# BT_0224 Lipocalin-like protein in Bacteroides thetaiotaomicron

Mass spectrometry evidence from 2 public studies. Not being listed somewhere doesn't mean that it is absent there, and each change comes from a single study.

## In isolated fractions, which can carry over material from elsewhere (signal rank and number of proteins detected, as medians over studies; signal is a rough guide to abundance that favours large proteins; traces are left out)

  cultured cells, outer membrane vesicles	no. 130 of 760 (1 study)
  cultured cells, membranes	no. 420 of 3200 (1 study)

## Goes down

  glucose-6-phosphate dehydrogenase (BT1221) deletion vs wild type [outer membrane vesicles from cultures of Bacteroides thetaiotaomicron VPI-5482]: 2.8x (n=5)